# GLYMA_16G082100 – Aldo-keto reductase 1, Glycine max [K7MFW5]

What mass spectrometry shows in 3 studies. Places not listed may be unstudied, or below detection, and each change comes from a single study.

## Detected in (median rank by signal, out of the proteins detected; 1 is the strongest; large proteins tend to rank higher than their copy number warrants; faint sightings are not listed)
- leaf  no. 460 of 850 (1 study)
- alternative protein food  no. 1400 of 4300 (1 study)
- radicle  no. 1700 of 3100 (1 study)